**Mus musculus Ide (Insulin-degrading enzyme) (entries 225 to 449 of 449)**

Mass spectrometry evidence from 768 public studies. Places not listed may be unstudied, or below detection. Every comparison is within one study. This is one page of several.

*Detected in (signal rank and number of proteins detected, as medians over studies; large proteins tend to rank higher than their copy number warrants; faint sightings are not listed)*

osteoclasts | #1100 of 3400 (1 study)
pericytes | #1400 of 5000 (1 study)
RIL-175 cells | #840 of 1900 (1 study)
cortical neurons | #1400 of 5200 (8 studies, middle half 1200 to 1600)
brain | #1400 of 5400 (39 studies, middle half 1100 to 1800)
forearm bone | #1600 of 6400 (1 study)
B cells | #1500 of 6000 (3 studies, 250 to 2300)
MII oocytes | #1400 of 5200 (3 studies, 1000 to 1400)
hypothalamus | #1600 of 6200 (6 studies, 1100 to 2700)
activated T cells | #950 of 2300 (1 study)
peritoneal exudate cells | #1400 of 4700 (1 study)
left ventricle | #1400 of 4800 (5 studies, 790 to 1600)
morula | #1300 of 4300 (2 studies, 1100 to 1500)
blood plasma | #690 of 1200 (4 studies, 100 to 1300)
pelvis | #1600 of 6100 (1 study)
mast cells | #1700 of 6600 (1 study)
tibialis anterior muscle | #920 of 2000 (3 studies, 910 to 1000)
Pfa1 cells | #1300 of 4100 (1 study)
heart | #1300 of 4000 (26 studies, middle half 1100 to 1600)
kidney glomerulus | #2000 of 8800 (1 study)
cortical neurons (Mus musculus with West Nile virus) | #1500 of 4800 (1 study)
small intestine epithelium | #1400 of 4200 (2 studies, 1200 to 1600)
subcutaneous adipose tissue | #1700 of 6200 (2 studies)
CT26 cells | #1000 of 2100 (1 study)
femur | #1700 of 6200 (1 study)
prefrontal cortex | #1600 of 5600 (4 studies, 1300 to 1900)
Hoxb8-FL cells | #1100 of 2600 (1 study)
splenic red pulp macrophages | #1800 of 6400 (1 study)
cultured hippocampal neurons | #1500 of 4400 (1 study)
lacrimal gland | #850 of 1500 (1 study)
prostate | #1200 of 3100 (2 studies, 1100 to 1400)
striatum | #1700 of 5700 (7 studies, 1100 to 2800)
quadriceps muscle | #1200 of 3100 (3 studies, 920 to 1900)
cerebrospinal fluid | #980 of 1900 (2 studies, 860 to 1100)
aortic arch | #930 of 1700 (1 study)
8-cell embryo | #1400 of 3900 (2 studies)
colon | #1300 of 3400 (11 studies, middle half 920 to 1400)
circle of Willis | #1400 of 4000 (1 study)
cultured microglia | #1900 of 7000 (1 study)
tail tendon | #1100 of 2300 (1 study)
visceral adipose tissue | #1800 of 6300 (2 studies, 1600 to 2000)
4-cell embryo | #1400 of 3600 (2 studies, 1300 to 1500)
glomerulus | #1500 of 4200 (5 studies, 900 to 3700)
primary myoblasts | #1700 of 5000 (2 studies, 1400 to 1900)
microglia | #1700 of 5200 (9 studies, middle half 1600 to 2100)
hippocampus | #1600 of 4500 (34 studies, middle half 1300 to 2100)
triceps brachii muscle | #1100 of 2000 (1 study)
oocytes | #1400 of 3600 (4 studies, 960 to 2100)
naive CD4+ T cells | #1500 of 3800 (3 studies, 860 to 1600)
J774A.1 cells | #1900 of 5900 (1 study)
sciatic nerve | #2000 of 6400 (5 studies, 960 to 2100)
dorsal root ganglion macrophages | #1100 of 1900 (1 study)
aortic root | #1200 of 2400 (1 study)
liver endothelial cells | #1600 of 4100 (1 study)
blood myeloid cells | #1900 of 6000 (1 study)
marginal zone B cells | #1800 of 4900 (1 study)
splenic marginal zone B cells | #1800 of 4900 (1 study)
dorsal root ganglion | #2200 of 7900 (3 studies, 1100 to 2800)
cerebellum | #1500 of 3600 (9 studies, middle half 1500 to 1900)
brainstem | #1800 of 5000 (2 studies, 1300 to 2300)
cerebral cortex | #1700 of 4500 (13 studies, middle half 1400 to 2000)
cortex | #1700 of 4200 (3 studies, 1500 to 1900)
TtT/GF cells | #1200 of 2000 (1 study)
nucleus pulposus | #1700 of 4300 (1 study)
C2C12 myotubes | #1600 of 3700 (4 studies, 1200 to 3000)
cecum | #1700 of 4200 (1 study)
2-cell embryo | #1300 of 2200 (1 study)
corpus callosum | #1900 of 5100 (2 studies, 1600 to 2200)
intestinal epithelial cells | #2300 of 7300 (1 study)
synovial fluid | #1300 of 2000 (1 study)
glomerular endothelial cells | #1800 of 4000 (1 study)
ventral tegmental area | #1700 of 3200 (1 study)
spinal cord | #1700 of 3400 (4 studies, 970 to 2400)
Hepa 1-6 cells | #2300 of 6100 (2 studies, 2000 to 2600)
brain endothelial cells | #1900 of 4300 (5 studies, 1000 to 2900)
3T3-L1 adipocytes | #1700 of 3000 (1 study)
bone marrow-derived dendritic cells (Mus musculus with Murine coronavirus) | #1600 of 2600 (1 study)
1-cell embryo | #1600 of 2500 (1 study)
mesangial cells | #1900 of 3500 (1 study)
bone marrow-derived dendritic cells | #1800 of 2900 (2 studies, 1600 to 2000)
frontal cortex | #2500 of 5400 (2 studies, 2400 to 2600)
Hoxb8-derived neutrophils | #2100 of 3900 (1 study)
gastric epithelial cells | #2300 of 4400 (1 study)
olfactory bulb | #2100 of 3600 (3 studies, 580 to 2200)
cortical GFP-negative cells | #2400 of 3900 (2 studies, 1900 to 3000)
mammary xenograft tumor (Homo sapiens with Mus musculus) | #3700 of 8100 (1 study)
forebrain excitatory neurons | #3000 of 4700 (1 study)

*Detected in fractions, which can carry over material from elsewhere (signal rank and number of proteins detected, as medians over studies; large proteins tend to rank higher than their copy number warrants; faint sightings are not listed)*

brain endothelial cells, extracellular vesicles | #15 of 4900 (1 study)
small intestine, extracellular vesicles | #33 of 900 (1 study)
hippocampus, cytosol | #180 of 7800 (1 study)
cerebral cortex, cytosol | #190 of 8200 (1 study)
SCLC cells, extracellular vesicles | #110 of 2300 (1 study)
MH-S cells, extracellular vesicles | #190 of 4300 (1 study)
C2C12 cells, nucleus | #280 of 5800 (1 study)
bone marrow, cytoplasm | #410 of 7300 (1 study)
C2C12 cells, cytoplasm | #470 of 6900 (1 study)
astrocytes, culture medium | #340 of 3400 (1 study)
gonadal white adipocytes, culture medium | #490 of 6900 (1 study)
cortical cultures, culture medium | #300 of 2500 (1 study)
dental epithelium, cytoplasm | #170 of 790 (1 study)
cortical cultures, culture medium (Mus musculus with Human alphaherpesvirus 1) | #320 of 2600 (1 study)
gastrocnemius muscle, soluble fraction | #430 of 4300 (1 study)
bone marrow neutrophils, neutrophil extracellular traps | #480 of 4600 (1 study)
liver, post-nuclear supernatant | #460 of 3800 (1 study)
9091 pancreatic cancer cells, culture medium | #400 of 2700 (1 study)
liver, extracellular vesicles | #280 of 1400 (1 study)
iKras PDAC cells, OOPS organic phase | #400 of 2600 (1 study)
brown adipose tissue, mitochondria | #520 of 4300 (1 study)
embryonic fibroblasts, cytoplasm | #360 of 2000 (1 study)
bone marrow neutrophils, neutrophil extracellular traps (Mus musculus with SFTS virus) | #550 of 4200 (1 study)
small intestinal epithelial cells, cytosol | #600 of 4900 (1 study)
primary myoblasts, cytoplasm | #530 of 3800 (1 study)
skeletal muscle, cytosol | #360 of 1500 (1 study)
bone marrow c-Kit+ cells, culture medium | #310 of 1000 (1 study)
cerebral cortex, synaptosomes | #770 of 6400 (2 studies, 350 to 1200)
pancreatic cancer cells, culture medium | #520 of 2800 (1 study)
primary hepatocytes, culture medium | #540 of 2900 (1 study)
hippocampus, synaptosomes | #810 of 6400 (2 studies, 430 to 1200)
dental epithelium, nucleus | #460 of 2000 (1 study)
cancer-associated fibroblasts, culture medium | #620 of 3400 (1 study)
liver, cytoplasm | #880 of 6600 (1 study)
cortical neurons, membranes | #520 of 2100 (1 study)
mesothelial cells, cytosol | #750 of 4200 (1 study)
stem cells, chromatin | #760 of 4300 (1 study)
embryonic stem cells, nucleus | #760 of 4200 (1 study)
embryonic stem cells, cytosol | #680 of 3300 (1 study)
heart left ventricle, soluble fraction | #740 of 3800 (1 study)
cerebral cortex, synaptoneurosomes | #1100 of 8600 (1 study)
retina photoreceptor segments, photoreceptor segments | #690 of 3000 (1 study)
pancreas, soluble fraction | #790 of 4000 (1 study)
T-cell blasts, exosomes | #740 of 3500 (1 study)
8661 pancreatic cancer cells, culture medium | #680 of 2600 (1 study)
cortical neuron neurites, neurites | #900 of 4500 (1 study)
dermal microvascular endothelial cells, extracellular vesicles | #800 of 3300 (1 study)
bone marrow, membranes | #1300 of 8500 (1 study)
heart, mitochondria | #780 of 3000 (1 study)
embryonic stem cells, chromatin | #1100 of 6100 (2 studies, 1100 to 1200)
frontal cortex, synaptosomes | #850 of 3000 (1 study)
hepatic stellate cells, cytosol | #860 of 3100 (1 study)
mesothelial cells, membranes | #1200 of 6000 (1 study)
brain microvessels, microvascular fragments | #1500 of 9100 (1 study)
T-cell blasts, T-cell immunological synaptosomes | #920 of 3300 (1 study)
retina, membranes | #1100 of 4200 (1 study)
lung, extracellular vesicles | #1100 of 3600 (1 study)
heart, membranes | #1200 of 4900 (1 study)
cortical neuron soma, soma | #1400 of 5800 (1 study)
liver, nuclear extract | #1700 of 6500 (1 study)
small intestinal epithelial cells, membranes | #1700 of 6400 (1 study)
striatum, synaptosomes | #1900 of 7800 (1 study)

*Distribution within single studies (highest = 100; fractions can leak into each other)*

liver 100, kidney 58, brain 39
BV-2 cells 100, cultured microglia 47, microglia 13
liver 100, kidney 77, brain 49
stomach 100, small intestine 88, bone marrow 82, liver 82, down to brain 47
paw skin 100, dorsal spinal cord 7, sciatic nerve 7, dorsal root ganglion 6
fractions of neural stem cells: cytosol 100, whole 47, nucleus 12
fractions of 4T1 cells: motile vesicles 100, 2800 g pellet 71, large extracellular vesicles 67, blebbisomes 39, down to small extracellular vesicles 35

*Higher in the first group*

LPS + IL-4 stimulation vs naive [primary B cells from mouse lymph nodes, activated in culture]: 2.8× (n=3)
activated vs naive [primary B cells from mouse lymph nodes]: 2.4× (n=3)
LPS and IL-4 (24 h) vs naive [CD19+ B cells sorted from lymph nodes of adult C57BL/6 mice]: 1.9× (n=3)
anti-CD40 + IL-4 (40 h) vs naive [B cells purified from lymph nodes of adult C57BL/6 mice]: 1.6× (n=3)
anti-IgM (40 h) vs naive [B cells purified from lymph nodes of adult C57BL/6 mice]: 2.4× (n=3)
anti-IgM + anti-CD40 (40 h) vs naive [B cells purified from lymph nodes of adult C57BL/6 mice]: 2.1× (n=3)
anti-IgM + anti-CD40 + IL-4 (40 h) vs naive [B cells purified from lymph nodes of adult C57BL/6 mice]: 2.3× (n=3)
anti-IgM + IL-4 (40 h) vs naive [B cells purified from lymph nodes of adult C57BL/6 mice]: 2.3× (n=3)
CD3/CD28 stimulation for 48 h vs not stimulated, Foxk1 knockout [CD8+ T cells from wild-type mice]: 1.8× (n=4)
lysolecithin lesion at 7 dpi vs no injection [corpus callosum of mice]: 1.5× (n=4)
day 3 vs day 0 of reprogramming, wild-type [mouse embryonic fibroblasts and early iPSC colonies during reprogramming with Yamanaka factors]: 1.8× (n=3)
day 3 vs day 0 of reprogramming, CYLD-deficient [mouse embryonic fibroblasts and early iPSC colonies during reprogramming with Yamanaka factors]: 1.6× (n=3)
72 h of epiblast-like cell induction vs untreated [mouse embryonic stem cells (E14TG2a) differentiated towards epiblast-like cells]: 1.6× (n=4)
heterozygous Chchd10 mutant knock-in vs wild type [heart tissue of mice]: 1.4× (n=4)
K6W-Ub transgenic vs wild type, at postnatal day 1 [whole lenses of postnatal day 1 C57BL/6J mice]: 1.4× (n=3)
LDLR knockout vs wild type, no lipid nanoparticles [liver of mice]: 1.9× (n=3)
lean-mouse adipocyte EVs (ultracentrifugation) vs vehicle [SILAC heavy-labelled mouse MIN6 insulinoma cells]: 1.7× (n=4)
obese-mouse adipocyte EVs (ultracentrifugation) vs vehicle [SILAC heavy-labelled mouse MIN6 insulinoma cells]: 1.7× (n=4)
8F mini-oocytes (day 21) vs in vivo fully grown oocytes [oocyte-like cells (mini-oocytes) induced in culture from mouse embryonic stem cells vs fully grown oocytes collected from ovaries of mice]: 1.8× (n=3)
Mettl9 knockout vs wild type [neural stem cells differentiated in culture from mouse E14 embryonic stem cells]: 1.5× (n=3)
postnatal day 5 vs day 2 [oocytes isolated from mouse ovaries]: 1.8× (n=6)
beta-cell Vps41 knockout vs floxed control [pancreatic islets of female mice]: 1.6× (n=3)
imiquimod with vehicle gel vs vehicle gel only [back skin of adult mice]: 2.9× (n=6)
activated (CD11a-positive) vs control (CD11a-negative) CD4+ T cells, in wild-type mice [flow-sorted splenic CD4+ T cells from Plasmodium chabaudi-infected mice at day 6 of infection]: 2.3× (n=3)
activated (CD11a-positive) vs control (CD11a-negative) CD4+ T cells, in P2rx7 knockout mice [flow-sorted splenic CD4+ T cells from Plasmodium chabaudi-infected mice at day 6 of infection]: 3.6× (n=3)

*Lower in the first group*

Eif4a1 knockout vs wild type [splenic B cells from Cd23-cre mice activated for 24 h on CD40L-expressing feeder cells with IL-4]: 1.7× (n=3)
Emc3 knockout vs floxed control [brown adipose tissue of mice]: 1.6× (n=3)
CYLD-deficient vs wild-type, day 3 of reprogramming [mouse embryonic fibroblasts and early iPSC colonies during reprogramming with Yamanaka factors]: 1.8× (n=3)
CYLD-deficient vs wild-type, day 4 of reprogramming [mouse embryonic fibroblasts and early iPSC colonies during reprogramming with Yamanaka factors]: 2.2× (n=3)
Dmxl1 and Dmxl2 double knockout vs control sgRNA [conditioned Opti-MEM medium (secretome) of doxycycline-induced Cas9 mouse embryonic fibroblasts]: 2× (n=5)
Rbm20-R636Q homozygous (DCM) vs wild type, both given PBS [hearts of mice]: 1.5× (n=4)
day 4 neutrophils vs day 0 progenitors, control cells [neutrophils differentiated from mouse Hoxb8 cells for 4 days vs mouse Hoxb8 cell-derived progenitors, before differentiation]: 2.4× (n=3)
unilateral ureteral obstruction vs sham operation [kidney of adult mice]: 3.1× (n=5)
old (20 months) vs young (3 months) [left atrium of male C57BL/6J mice]: 1.9× (n=5)
old (20 months) vs young (3 months) [left ventricle of male C57BL/6J mice]: 1.9× (n=5)
AML1-ETO-driven vs MLL-AF9-driven leukemia [leukemia stem cell-enriched GFP+Kit+ bone marrow cells from mice transplanted with LSK cells transduced with an oncogene]: 1.8× (n=4)
DEN-induced tumor vs saline-treated liver [mitochondria isolated from liver of adult C3H/HeJ mice]: 1.9× (n=8)
Apc/Smad4 intestinal cancer cachexia vs wild-type littermates, males [liver of C57BL/6N-background mice]: 1.3× (n=2)
APP NL-G-F knock-in vs wild type, 6 months old [CD11b-positive microglia isolated from cerebrum of mice]: 1.5× (n=3)
E15.5 vs E14 [neocortex lysate of CD-1 mice]: 2.1× (n=3)
rd10 (vehicle-treated) vs normal C57BL/6J [neural retina of mice at postnatal day 18]: 1.7× (n=4)
valinomycin with oleic acid vs valinomycin alone [mouse NIH-3T3 fibroblasts]: quantified only in Valinomycin (n=3)
postnatal day 15 vs day 10 [oocytes isolated from mouse ovaries]: 2× (n=6)
postnatal day 21 vs day 15 [oocytes isolated from mouse ovaries]: 1.5× (n=6)
IDE knockout vs wild type [pancreatic islets of NOD mice]: quantified only in Wild type (n=3)
Ube2h conditional knockout vs wild type [sorted blood reticulocytes of mice]: 2.1× (n=3)
Rho P23H/WT retinitis pigmentosa model vs wild type [retinas of adult C57BL/6J mice]: 1.5× (n=8)
old (20 months) vs young (3 months) [right atrium of male C57BL/6J mice]: 2× (n=5)
old (20 months) vs young (3 months) [right ventricle of male C57BL/6J mice]: 2.2× (n=5)
old vs young [back skin of mice]: 1.7× (n=4)
Stat3 S727 mutant vs wild type [in vitro differentiated Th17 T cells from mouse]: 2.5× (n=4)
old (20 months) vs young (3 months) [ventricular septum of male C57BL/6J mice]: 2× (n=5)

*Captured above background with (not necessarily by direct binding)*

BirA*-LSD1 pull-down vs BirA*-NLS, before retinoic acid [streptavidin pull-downs from mouse embryonic stem cells stably expressing BirA* fusion proteins]: 3.3× (n=4)
anti-SPOCD1 IP vs control rabbit serum IP, wild-type testes [immunoprecipitates from E16.5 foetal testes of mice]: quantified only in SPOCD1 IP wild-type (n=3)
anti-SPOCD1 IP from K464A mutant testes vs control rabbit serum IP [immunoprecipitates from E16.5 foetal testes of mice]: quantified only in SPOCD1 IP K464A (n=3)
APEX2-CCNF biotinylation with biotin-phenol vs without biotin-phenol [streptavidin pull-downs from mouse N2a cells stably expressing myc-APEX2-CCNF]: quantified only in with biotin-phenol (n=3)

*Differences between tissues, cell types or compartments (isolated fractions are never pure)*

MoVes vs small EVs [extracellular vesicles from mouse 4T1 breast cancer cells]: 3.2× higher (n=3)
brain capillary fraction vs whole brain lysate [Mus musculus]: 2× lower (n=4)
cerebellum vs hippocampus, males [Mus musculus synaptic membranes]: 12× lower (n=4)
kidney vs brain [Mus musculus]: 1.5× higher (n=2)
kidney vs liver, ZT4 [Mus musculus nuclear extract]: 2.3× lower (n=3)
liver vs brain [Mus musculus]: 2.6× higher (n=2)
liver vs brain [Mus musculus]: 2× higher (n=2)
lung vs liver, ZT10 [Mus musculus nuclear extract]: 2.3× lower (n=3)
nucleus vs whole cell input [mouse neural stem cells]: 4.1× lower (n=4)
nucleus vs cytosol [mouse neural stem cells]: 8.9× lower (n=4)
sorted mast cells vs total peritoneal exudate cells [Mus musculus]: 2.1× higher (n=6)
outer nuclear layer vs photoreceptor segments, in control mice [Mus musculus]: 2× lower (n=6)